## Hypoxia versus normoxia in human SW1222 colorectal cancer cells at acidic pH 6.4 [1-315 of 1263]

SW1222 human colorectal cancer cells were grown under hypoxia or normal oxygen in acidic medium at pH 6.4, mimicking poorly perfused tumour regions. Hypoxia normally stabilises HIF-1α and induces its target genes. Acidosis is proposed to limit that response by promoting lysosomal degradation of HIF-1α.

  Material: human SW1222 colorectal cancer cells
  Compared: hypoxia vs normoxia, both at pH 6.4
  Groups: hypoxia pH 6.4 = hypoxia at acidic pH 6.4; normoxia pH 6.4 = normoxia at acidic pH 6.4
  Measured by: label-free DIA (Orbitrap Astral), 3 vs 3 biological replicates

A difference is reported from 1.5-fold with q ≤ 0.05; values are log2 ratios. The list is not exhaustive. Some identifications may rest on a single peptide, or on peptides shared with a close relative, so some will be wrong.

Of 8890 proteins tested, 588 were higher and 675 lower in “hypoxia pH 6.4” than in “normoxia pH 6.4”.

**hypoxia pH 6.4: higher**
  NDRG1 (Protein NDRG1) [Q92597]; +4.2
  SLC16A3 (Monocarboxylate transporter 4) [O15427]; +3.6
  ENO2 (Gamma-enolase) [P09104]; +3.5
  FTH1 (Ferritin heavy chain) [P02794]; +3.4
  INSIG2 (Insulin-induced gene 2 protein) [Q9Y5U4]; +3.3
  FTL (Ferritin light chain) [P02792]; +3.3
  VEGFA (Vascular endothelial growth factor A, long form) [P15692]; +3.3
  ST3GAL4 (CMP-N-acetylneuraminate-beta-galactosamide-alpha-2,3-sialyltransferase 4) [Q11206]; +3.1
  CA2 (Carbonic anhydrase 2) [P00918]; +3.1
  CKB (Creatine kinase B-type) [P12277]; +2.9
  GPRC5A (Retinoic acid-induced protein 3) [Q8NFJ5]; +2.9
  DDIT4 (DNA damage-inducible transcript 4 protein) [Q9NX09]; +2.9
  PRSS22 (Brain-specific serine protease 4) [Q9GZN4]; +2.9
  PLOD2 (Procollagen-lysine,2-oxoglutarate 5-dioxygenase 2) [O00469]; +2.8
  CRABP2 (Cellular retinoic acid-binding protein 2) [P29373]; +2.8
  ARG2 (Arginase-2, mitochondrial) [P78540]; +2.8
  CA9 (Carbonic anhydrase 9) [Q16790]; +2.8
  ISG20 (Interferon-stimulated gene 20 kDa protein) [Q96AZ6]; +2.8
  CYP4F3 (Cytochrome P450 4F3) [Q08477]; +2.7
  MYZAP (Myocardial zonula adherens protein) [P0CAP1]; +2.6
  TNS1 (Tensin-1) [Q9HBL0]; +2.6
  TACSTD2 (Tumor-associated calcium signal transducer 2) [P09758]; +2.6
  SLC2A1 (Solute carrier family 2, facilitated glucose transporter member 1) [P11166]; +2.5
  CAV1 (Caveolin-1) [Q03135]; +2.4
  BHLHA15 (Class A basic helix-loop-helix protein 15) [Q7RTS1]; +2.4
  KDM3A (Lysine-specific demethylase 3A) [Q9Y4C1]; +2.4
  LAMC2 (Laminin subunit gamma-2) [Q13753]; +2.4
  PRSS8 (Prostasin) [Q16651]; +2.4
  VLDLR (Very low-density lipoprotein receptor) [P98155]; +2.3
  ITGA5 (Integrin alpha-5) [P08648]; +2.3
  QSOX1 (Sulfhydryl oxidase 1) [O00391]; +2.2
  LAMB3 (Laminin subunit beta-3) [Q13751]; +2.2
  CPEB2 (Cytoplasmic polyadenylation element-binding protein 2) [Q7Z5Q1]; +2.2
  NECTIN4 (Nectin-4) [Q96NY8]; +2.2
  GOLGA8A/GOLGA8B (Golgin subfamily A member 8A) [A7E2F4]; +2.2
  SDCBP2 (Syntenin-2) [Q9H190]; +2.2
  HLA-B (HLA class I histocompatibility antigen, B alpha chain) [P01889]; +2.2
  P4HA2 (Prolyl 4-hydroxylase subunit alpha-2) [O15460]; +2.1
  CYP2S1 (Cytochrome P450 2S1) [Q96SQ9]; +2.1
  HIF1A (Hypoxia-inducible factor 1-alpha) [Q16665]; +2.1
  TNFSF9 (Tumor necrosis factor ligand superfamily member 9) [P41273]; +2.1
  WSB2 (WD repeat and SOCS box-containing protein 2) [Q9NYS7]; +2.1
  IGSF3 (Immunoglobulin superfamily member 3) [O75054]; +2.1
  P2RX4 (P2X purinoceptor 4) [Q99571]; +2.0
  KDM5B (Lysine-specific demethylase 5B) [Q9UGL1]; +2.0
  RHOF (Rho-related GTP-binding protein RhoF) [Q9HBH0]; +2.0
  CREB3 (Cyclic AMP-responsive element-binding protein 3) [O43889]; +2.0
  TGFA (Protransforming growth factor alpha) [P01135]; +2.0
  STC2 (Stanniocalcin-2) [O76061]; +2.0
  IL1RN (Interleukin-1 receptor antagonist protein) [P18510]; +1.9
  PHLDA3 (Pleckstrin homology-like domain family A member 3) [Q9Y5J5]; +1.9
  DHRS9 (Dehydrogenase/reductase SDR family member 9) [Q9BPW9]; +1.9
  UPP1 (Uridine phosphorylase 1) [Q16831]; +1.9
  INSIG1 (Insulin-induced gene 1 protein) [O15503]; +1.9
  TMBIM6 (Bax inhibitor 1) [P55061]; +1.9
  CYP4F11 (Cytochrome P450 4F11) [Q9HBI6]; +1.9
  FA2H (Fatty acid 2-hydroxylase) [Q7L5A8]; +1.9
  SEC24D (Protein transport protein Sec24D) [O94855]; +1.9
  ABAT (4-aminobutyrate aminotransferase, mitochondrial) [P80404]; +1.8
  POFUT2 (GDP-fucose protein O-fucosyltransferase 2) [Q9Y2G5]; +1.8
  ITGB6 (Integrin beta-6) [P18564]; +1.8
  ITGB7 (Integrin beta-7) [P26010]; +1.8
  EFNB1 (Ephrin-B1) [P98172]; +1.8
  PIM1 (Serine/threonine-protein kinase pim-1) [P11309]; +1.8
  FSCN1 (Fascin) [Q16658]; +1.8
  TXNIP (Thioredoxin-interacting protein) [Q9H3M7]; +1.8
  MUC1 (Mucin-1) [P15941]; +1.8
  FERMT3 (Fermitin family homolog 3) [Q86UX7]; +1.8
  MBOAT2 (Membrane-bound glycerophospholipid O-acyltransferase 2) [Q6ZWT7]; +1.8
  ERO1A (ERO1-like protein alpha) [Q96HE7]; +1.8
  IRF9 (Interferon regulatory factor 9) [Q00978]; +1.8
  IL2RG (Cytokine receptor common subunit gamma) [P31785]; +1.8
  ARL5B (ADP-ribosylation factor-like protein 5B) [Q96KC2]; +1.8
  AHNAK2 (Protein AHNAK2) [Q8IVF2]; +1.8
  B4GALT1 (Beta-1,4-galactosyltransferase 1) [P15291]; +1.8
  TMEM45B (Transmembrane protein 45B) [Q96B21]; +1.8
  SUCO (SUN domain-containing ossification factor) [Q9UBS9]; +1.8
  LDLR (Low-density lipoprotein receptor) [P01130]; +1.7
  PLAU (Urokinase-type plasminogen activator) [P00749]; +1.7
  MMP14 (Matrix metalloproteinase-14) [P50281]; +1.7
  ALDH3B1 (Aldehyde dehydrogenase family 3 member B1) [P43353]; +1.7
  TGM2 (Protein-glutamine gamma-glutamyltransferase 2) [P21980]; +1.7
  KLK6 (Kallikrein-6) [Q92876]; +1.7
  ANO1 (Anoctamin-1) [Q5XXA6]; +1.7
  CYP3A5 (Cytochrome P450 3A5) [P20815]; +1.7
  TMC4 (Voltage-gated chloride channel TMC4) [Q7Z404]; +1.7
  SEMA4B (Semaphorin-4B) [Q9NPR2]; +1.7
  P4HA1 (Prolyl 4-hydroxylase subunit alpha-1) [P13674]; +1.7
  ABHD4 ((Lyso)-N-acylphosphatidylethanolamine lipase) [Q8TB40]; +1.7
  TINAGL1 (Tubulointerstitial nephritis antigen-like) [Q9GZM7]; +1.7
  CALB1 (Calbindin) [P05937]; +1.6
  IL33 (Interleukin-33) [O95760]; +1.6
  MAB21L4 (Protein mab-21-like 4) [Q08AI8]; +1.6
  SCEL (Sciellin) [O95171]; +1.6
  RIOK3 (Serine/threonine-protein kinase RIO3) [O14730]; +1.6
  MSMO1 (Methylsterol monooxygenase 1) [Q15800]; +1.6
  PFKFB4 (6-phosphofructo-2-kinase/fructose-2,6-bisphosphatase 4) [Q16877]; +1.6
  HSD11B2 (11-beta-hydroxysteroid dehydrogenase type 2) [P80365]; +1.6
  AK4 (Adenylate kinase 4, mitochondrial) [P27144]; +1.6
  DGAT2 (Diacylglycerol O-acyltransferase 2) [Q96PD7]; +1.6
  STBD1 (Starch-binding domain-containing protein 1) [O95210]; +1.6
  MAPK8IP3 (C-Jun-amino-terminal kinase-interacting protein 3) [Q9UPT6]; +1.6
  FGFBP1 (Fibroblast growth factor-binding protein 1) [Q14512]; +1.6
  F3 (Tissue factor) [P13726]; +1.6
  FAM114A1 (Protein NOXP20) [Q8IWE2]; +1.6
  GBP2 (Guanylate-binding protein 2) [P32456]; +1.5
  CFD (Complement factor D) [P00746]; +1.5
  SQLE (Squalene monooxygenase) [Q14534]; +1.5
  UPK3BL1/UPK3BL2 (Uroplakin-3b-like protein 1) [B0FP48]; +1.5
  KDELR3 (ER lumen protein-retaining receptor 3) [O43731]; +1.5
  ERRFI1 (ERBB receptor feedback inhibitor 1) [Q9UJM3]; +1.5
  WDR45B (WD repeat domain phosphoinositide-interacting protein 3) [Q5MNZ6]; +1.5
  IREB2 (Iron-responsive element-binding protein 2) [P48200]; +1.5
  OSGIN1 (Oxidative stress-induced growth inhibitor 1) [Q9UJX0]; +1.5
  PADI3 (Protein-arginine deiminase type-3) [Q9ULW8]; +1.5
  GPAT3 (Glycerol-3-phosphate acyltransferase 3) [Q53EU6]; +1.5
  RIT1 (GTP-binding protein Rit1) [Q92963]; +1.5
  MGLL (Monoglyceride lipase) [Q99685]; +1.5
  ERN1 (Serine/threonine-protein kinase/endoribonuclease IRE1) [O75460]; +1.5
  CRYBG2 (Beta/gamma crystallin domain-containing protein 2) [Q8N1P7]; +1.5
  PADI1 (Protein-arginine deiminase type-1) [Q9ULC6]; +1.5
  MPZL2 (Myelin protein zero-like protein 2) [O60487]; +1.4
  MAT1A (S-adenosylmethionine synthase isoform type-1) [Q00266]; +1.4
  COL6A1 (Collagen alpha-1(VI) chain) [P12109]; +1.4
  ADIRF (Adipogenesis regulatory factor) [Q15847]; +1.4
  SLC67A1 (Solute carrier family 67 member A1) [Q96BI1]; +1.4
  PCK1 (Phosphoenolpyruvate carboxykinase, cytosolic [GTP]) [P35558]; +1.4
  GDF15 (Growth/differentiation factor 15) [Q99988]; +1.4
  ABHD3 (Phospholipase ABHD3) [Q8WU67]; +1.4
  KDM5C (Lysine-specific demethylase 5C) [P41229]; +1.4
  TRIM16 (Tripartite motif-containing protein 16) [O95361]; +1.4
  TMBIM1 (Protein lifeguard 3) [Q969X1]; +1.4
  SMPD3 (Sphingomyelin phosphodiesterase 3) [Q9NY59]; +1.4
  COL17A1 (Collagen alpha-1(XVII) chain) [Q9UMD9]; +1.4
  PTGS1 (Prostaglandin G/H synthase 1) [P23219]; +1.4
  MATN2 (Matrilin-2) [O00339]; +1.4
  MB (Myoglobin) [P02144]; +1.4
  INPP4B (Inositol polyphosphate 4-phosphatase type II) [O15327]; +1.4
  EFNB2 (Ephrin-B2) [P52799]; +1.4
  TNFAIP3 (Tumor necrosis factor alpha-induced protein 3) [P21580]; +1.4
  OASL (2'-5'-oligoadenylate synthase-like protein) [Q15646]; +1.4
  COL6A3 (Collagen alpha-3(VI) chain) [P12111]; +1.4
  H1-10 (Histone H1.10) [Q92522]; +1.4
  TSKU (Tsukushi) [Q8WUA8]; +1.4
  NEDD9 (Enhancer of filamentation 1) [Q14511]; +1.4
  APOL6 (Apolipoprotein L6) [Q9BWW8]; +1.4
  MPI (Mannose-6-phosphate isomerase) [P34949]; +1.4
  CAPN5 (Calpain-5) [O15484]; +1.4
  STARD4 (StAR-related lipid transfer protein 4) [Q96DR4]; +1.4
  MXD1 (Max dimerization protein 1) [Q05195]; +1.4
  LGALS1 (Galectin-1) [P09382]; +1.4
  MTMR11 (Myotubularin-related protein 11) [A4FU01]; +1.4
  N4BP3 (NEDD4-binding protein 3) [O15049]; +1.4
  STYK1 (Tyrosine-protein kinase STYK1) [Q6J9G0]; +1.4
  SPIN4 (Spindlin-4) [Q56A73]; +1.4
  RHPN2 (Rhophilin-2) [Q8IUC4]; +1.4
  GNE (Bifunctional UDP-N-acetylglucosamine 2-epimerase/N-acetylmannosamine kinase) [Q9Y223]; +1.3

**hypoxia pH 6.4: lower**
  PTPRO (Receptor-type tyrosine-protein phosphatase O) [Q16827]; -4.6
  CDCA7 (Cell division cycle-associated protein 7) [Q9BWT1]; -3.4
  GMNN (Geminin) [O75496]; -3.1
  RAD51AP1 (RAD51-associated protein 1) [Q96B01]; -2.9
  PROSER3 (Proline and serine-rich protein 3) [Q2NL68]; -2.9
  NFXL1 (NF-X1-type zinc finger protein NFXL1) [Q6ZNB6]; -2.8
  EXO1 (Exonuclease 1) [Q9UQ84]; -2.8
  TP73 (Tumor protein p73) [O15350]; -2.8
  HOXB7 (Homeobox protein Hox-B7) [P09629]; -2.6
  DUSP22 (Dual specificity protein phosphatase 22) [Q9NRW4]; -2.6
  SLC4A2 (Anion exchange protein 2) [P04920]; -2.6
  HUNK (Hormonally up-regulated neu tumor-associated kinase) [P57058]; -2.6
  SKP2 (S-phase kinase-associated protein 2) [Q13309]; -2.5
  FOXM1 (Forkhead box protein M1) [Q08050]; -2.5
  UBE2T (Ubiquitin-conjugating enzyme E2 T) [Q9NPD8]; -2.5
  CUEDC2 (CUE domain-containing protein 2) [Q9H467]; -2.4
  DNA2 (DNA replication ATP-dependent helicase/nuclease DNA2) [P51530]; -2.4
  LRR1 (Leucine-rich repeat protein 1) [Q96L50]; -2.4
  PRKAR1B (cAMP-dependent protein kinase type I-beta regulatory subunit) [P31321]; -2.4
  HELLS (Lymphoid-specific helicase) [Q9NRZ9]; -2.3
  FAR2 (Fatty acyl-CoA reductase 2) [Q96K12]; -2.3
  RAD54L (DNA repair and recombination protein RAD54-like) [Q92698]; -2.3
  ZNF696 (Zinc finger protein 696) [Q9H7X3]; -2.3
  ASB4 (Ankyrin repeat and SOCS box protein 4) [Q9Y574]; -2.2
  AEBP2 (Zinc finger protein AEBP2) [Q6ZN18]; -2.2
  KIF18B (Kinesin-like protein KIF18B) [Q86Y91]; -2.2
  CSPP1 (Centrosome and spindle pole-associated protein 1) [Q1MSJ5]; -2.2
  TNS4 (Tensin-4) [Q8IZW8]; -2.2
  STIL (SCL-interrupting locus protein) [Q15468]; -2.2
  ACTB (Actin, cytoplasmic 1) [P60709]; -2.2
  TYMS (Thymidylate synthase) [P04818]; -2.2
  AMD1 (S-adenosylmethionine decarboxylase proenzyme) [P17707]; -2.2
  CHEK1 (Serine/threonine-protein kinase Chk1) [O14757]; -2.2
  NOPCHAP1 (NOP protein chaperone 1) [Q8N5I9]; -2.1
  MIS18A (Protein Mis18-alpha) [Q9NYP9]; -2.1
  SLBP (Histone RNA hairpin-binding protein) [Q14493]; -2.1
  CDCA3 (Cell division cycle-associated protein 3) [Q99618]; -2.1
  CASP8AP2 (CASP8-associated protein 2) [Q9UKL3]; -2.1
  CCDC85B (Coiled-coil domain-containing protein 85B) [Q15834]; -2.1
  SKA3 (Spindle and kinetochore-associated protein 3) [Q8IX90]; -2.1
  ARID5B (AT-rich interactive domain-containing protein 5B) [Q14865]; -2.1
  MYB (Transcriptional activator Myb) [P10242]; -2.1
  MPV17L2 (Mpv17-like protein 2) [Q567V2]; -2.1
  PPM1D (Protein phosphatase 1D) [O15297]; -2.0
  ZNF576 (Zinc finger protein 576) [Q9H609]; -2.0
  RBM3 (RNA-binding protein 3) [P98179]; -2.0
  CENPF (Centromere protein F) [P49454]; -2.0
  MID1IP1 (Mid1-interacting protein 1) [Q9NPA3]; -2.0
  WDR76 (WD repeat-containing protein 76) [Q9H967]; -2.0
  DTL (Denticleless protein homolog) [Q9NZJ0]; -2.0
  ARHGEF26 (Rho guanine nucleotide exchange factor 26) [Q96DR7]; -2.0
  MELK (Maternal embryonic leucine zipper kinase) [Q14680]; -2.0
  MCM10 (Protein MCM10 homolog) [Q7L590]; -1.9
  SDHAF3 (Succinate dehydrogenase assembly factor 3, mitochondrial) [Q9NRP4]; -1.9
  SPDL1 (Protein Spindly) [Q96EA4]; -1.9
  ATAD5 (ATPase family AAA domain-containing protein 5) [Q96QE3]; -1.9
  TIMELESS (Protein timeless homolog) [Q9UNS1]; -1.9
  CHAF1A (Chromatin assembly factor 1 subunit A) [Q13111]; -1.9
  NUFIP1 (FMR1-interacting protein NUFIP1) [Q9UHK0]; -1.9
  ARHGAP11A (Rho GTPase-activating protein 11A) [Q6P4F7]; -1.9
  UBXN2A (UBX domain-containing protein 2A) [P68543]; -1.9
  RNF115 (E3 ubiquitin-protein ligase RNF115) [Q9Y4L5]; -1.9
  BUB1 (Mitotic checkpoint serine/threonine-protein kinase BUB1) [O43683]; -1.9
  ORC6 (Origin recognition complex subunit 6) [Q9Y5N6]; -1.9
  UBE2S (Ubiquitin-conjugating enzyme E2 S) [Q16763]; -1.9
  ASCL2 (Achaete-scute homolog 2) [Q99929]; -1.9
  SKA2 (Spindle and kinetochore-associated protein 2) [Q8WVK7]; -1.8
  SUV39H1 (Histone-lysine N-methyltransferase SUV39H1) [O43463]; -1.8
  RNF166 (E3 ubiquitin-protein ligase RNF166) [Q96A37]; -1.8
  SOD3 (Extracellular superoxide dismutase [Cu-Zn]) [P08294]; -1.8
  MARVELD3 (MARVEL domain-containing protein 3) [Q96A59]; -1.8
  ANTKMT (Adenine nucleotide translocase lysine N-methyltransferase) [Q9BQD7]; -1.8
  ZNF48 (Zinc finger protein 48) [Q96MX3]; -1.8
  UCK2 (Uridine-cytidine kinase 2) [Q9BZX2]; -1.8
  RAD51 (DNA repair protein RAD51 homolog 1) [Q06609]; -1.8
  SPC24 (Kinetochore protein Spc24) [Q8NBT2]; -1.8
  RMI2 (RecQ-mediated genome instability protein 2) [Q96E14]; -1.8
  TIPIN (TIMELESS-interacting protein) [Q9BVW5]; -1.8
  SAPCD2 (Suppressor APC domain-containing protein 2) [Q86UD0]; -1.8
  ZWINT (Outer kinetochore KNL1 complex subunit ZWINT) [O95229]; -1.8
  FEM1B (Protein fem-1 homolog B) [Q9UK73]; -1.8
  NPAT (Protein NPAT) [Q14207]; -1.8
  CCDC14 (Coiled-coil domain-containing protein 14) [Q49A88]; -1.8
  RNF216 (E3 ubiquitin-protein ligase RNF216) [Q9NWF9]; -1.8
  MMACHC (Cyanocobalamin reductase / alkylcobalamin dealkylase) [Q9Y4U1]; -1.8
  RAD18 (E3 ubiquitin-protein ligase RAD18) [Q9NS91]; -1.8
  LTV1 (Protein LTV1 homolog) [Q96GA3]; -1.8
  SASS6 (Spindle assembly abnormal protein 6 homolog) [Q6UVJ0]; -1.7
  STXBP4 (Syntaxin-binding protein 4) [Q6ZWJ1]; -1.7
  OIP5 (Protein Mis18-beta) [O43482]; -1.7
  SLC7A8 (Large neutral amino acids transporter small subunit 2) [Q9UHI5]; -1.7
  TEDC2 (Tubulin epsilon and delta complex protein 2) [Q7L2K0]; -1.7
  EGFL7 (Epidermal growth factor-like protein 7) [Q9UHF1]; -1.7
  PDCD2 (Programmed cell death protein 2) [Q16342]; -1.7
  TROAP (Tastin) [Q12815]; -1.7
  MECOM (Histone-lysine N-methyltransferase MECOM) [Q03112]; -1.7
  ID1 (DNA-binding protein inhibitor ID-1) [P41134]; -1.7
  TACC3 (Transforming acidic coiled-coil-containing protein 3) [Q9Y6A5]; -1.7
  DIAPH3 (Protein diaphanous homolog 3) [Q9NSV4]; -1.7
  BRCA2 (Breast cancer type 2 susceptibility protein) [P51587]; -1.7
  TFAP4 (Transcription factor AP-4) [Q01664]; -1.7
  PPARGC1B (Peroxisome proliferator-activated receptor gamma coactivator 1-beta) [Q86YN6]; -1.7
  GTSE1 (G2 and S phase-expressed protein 1) [Q9NYZ3]; -1.7
  FAM43A (Protein FAM43A) [Q8N2R8]; -1.7
  CDC7 (Cell division cycle 7-related protein kinase) [O00311]; -1.7
  MIS18BP1 (Mis18-binding protein 1) [Q6P0N0]; -1.7
  BRAT1 (Integrator complex assembly factor BRAT1) [Q6PJG6]; -1.7
  KIF22 (Kinesin-like protein KIF22) [Q14807]; -1.7
  CRIPT (Cysteine-rich PDZ-binding protein) [Q9P021]; -1.7
  IL27RA (Interleukin-27 receptor subunit alpha) [Q6UWB1]; -1.7
  NKD1 (Protein naked cuticle homolog 1) [Q969G9]; -1.6
  PWWP3A (PWWP domain-containing DNA repair factor 3A) [Q2TAK8]; -1.6
  SGO1 (Shugoshin 1) [Q5FBB7]; -1.6
  SS18L1 (Calcium-responsive transactivator) [O75177]; -1.6
  ZNF593 (Zinc finger protein 593) [O00488]; -1.6
  RBIS (Ribosomal biogenesis factor) [Q8N0T1]; -1.6
  CKS1B (Cyclin-dependent kinases regulatory subunit 1) [P61024]; -1.6
  ZBTB10 (Zinc finger and BTB domain-containing protein 10) [Q96DT7]; -1.6
  PIMREG (Protein PIMREG) [Q9BSJ6]; -1.6
  SLC38A5 (Sodium-coupled neutral amino acid transporter 5) [Q8WUX1]; -1.6
  SHQ1 (Protein SHQ1 homolog) [Q6PI26]; -1.6
  CBX2 (Chromobox protein homolog 2) [Q14781]; -1.6
  KPNA2 (Importin subunit alpha-1) [P52292]; -1.6
  ATF6B (Cyclic AMP-dependent transcription factor ATF-6 beta) [Q99941]; -1.6
  PROX1 (Prospero homeobox protein 1) [Q92786]; -1.6
  DEAF1 (Deformed epidermal autoregulatory factor 1 homolog) [O75398]; -1.6
  GPATCH2 (G patch domain-containing protein 2) [Q9NW75]; -1.6
  ATAD2 (ATPase family AAA domain-containing protein 2) [Q6PL18]; -1.6
  DLGAP5 (Disks large-associated protein 5) [Q15398]; -1.6
  FIGNL1 (Fidgetin-like protein 1) [Q6PIW4]; -1.6
  CDC20 (Cell division cycle protein 20 homolog) [Q12834]; -1.6
  KIF15 (Kinesin-like protein KIF15) [Q9NS87]; -1.6
  CDKN3 (Cyclin-dependent kinase inhibitor 3) [Q16667]; -1.6
  KIF20B (Kinesin-like protein KIF20B) [Q96Q89]; -1.6
  FZD6 (Frizzled-6) [O60353]; -1.6
  THAP4 (Peroxynitrite isomerase THAP4) [Q8WY91]; -1.6
  HYLS1 (Centriolar and ciliogenesis-associated protein HYLS1) [Q96M11]; -1.6
  UHRF1 (E3 ubiquitin-protein ligase UHRF1) [Q96T88]; -1.6
  TNFRSF19 (Tumor necrosis factor receptor superfamily member 19) [Q9NS68]; -1.5
  TK1 (Thymidine kinase, cytosolic) [P04183]; -1.5
  ACD (Adrenocortical dysplasia protein homolog) [Q96AP0]; -1.5
  BRCA1 (Breast cancer type 1 susceptibility protein) [P38398]; -1.5
  MYC (Myc proto-oncogene protein) [P01106]; -1.5
  CENPE (Centromere-associated protein E) [Q02224]; -1.5
  MND1 (Meiotic nuclear division protein 1 homolog) [Q9BWT6]; -1.5
  FANCA (Fanconi anemia group A protein) [O15360]; -1.5
  UNG (Uracil-DNA glycosylase) [P13051]; -1.5
  DCAF4 (DDB1- and CUL4-associated factor 4) [Q8WV16]; -1.5
  KNL1 (Outer kinetochore KNL1 complex subunit KNL1) [Q8NG31]; -1.5
  L1TD1 (LINE-1 type transposase domain-containing protein 1) [Q5T7N2]; -1.5
  IRX2 (Iroquois-class homeodomain protein IRX-2) [Q9BZI1]; -1.5
  CDCA2 (Cell division cycle-associated protein 2) [Q69YH5]; -1.5
  BUB1B (Mitotic checkpoint serine/threonine-protein kinase BUB1 beta) [O60566]; -1.5
  PKMYT1 (Membrane-associated tyrosine- and threonine-specific cdc2-inhibitory kinase) [Q99640]; -1.5
  CEP131 (Centrosomal protein of 131 kDa) [Q9UPN4]; -1.5
  NRIP1 (Nuclear receptor-interacting protein 1) [P48552]; -1.5
  ACBD6 (Acyl-CoA-binding domain-containing protein 6) [Q9BR61]; -1.5
  CENPK (Centromere protein K) [Q9BS16]; -1.5

Hypoxia-responsive proteins are again prominent among the increases: NDRG1, MCT4 (SLC16A3), ENO2, VEGFA, CA2, CA9, GLUT1 (SLC2A1) and DDIT4. Both ferritin chains also rise sharply. Many decreases are DNA replication, repair and cell-cycle proteins, such as geminin, EXO1, DNA2, RAD51AP1, FOXM1, SKP2 and HELLS, which points to fewer cells in S phase under combined hypoxia and acidity.